**PTPRM – protein-tyrosine-phosphatase, Sus scrofa**

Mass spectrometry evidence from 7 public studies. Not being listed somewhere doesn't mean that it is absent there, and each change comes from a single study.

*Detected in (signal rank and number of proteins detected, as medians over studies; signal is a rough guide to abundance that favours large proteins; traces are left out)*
heart left ventricle [no. 1100 of 3500 (1 study)]
granulosa cells [no. 1400 of 3100 (1 study)]
pituitary gland [no. 2300 of 6400 (1 study)]
lung [no. 2500 of 6100 (1 study)]
lung [no. 2600 of 4600 (1 study)]
longissimus dorsi muscle [no. 3500 of 5100 (1 study)]
pancreatic ductal organoids [no. 4700 of 8300 (1 study)]